pcr1 (NADPH-protochlorophyllide oxidoreductase) in Zea mays

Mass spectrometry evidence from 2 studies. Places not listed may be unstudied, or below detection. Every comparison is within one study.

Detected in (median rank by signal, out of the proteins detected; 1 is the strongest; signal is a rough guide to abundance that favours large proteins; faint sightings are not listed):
  leaf — rank 8 of 1500 (1 study)

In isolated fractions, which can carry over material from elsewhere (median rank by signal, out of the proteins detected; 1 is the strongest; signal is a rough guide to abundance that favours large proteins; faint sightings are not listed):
  leaf, depleted of abundant proteins — rank 180 of 2100 (1 study)

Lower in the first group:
  PEG osmotic stress vs control in tolerant line — leaves of popcorn maize seedlings of the osmotic-tolerant inbred line 1824-2 — 1.6x (n=3)
  PEG osmotic stress vs control in sensitive line — leaves of popcorn maize seedlings of the osmotic-sensitive inbred line 1877-3 — 3x (n=3)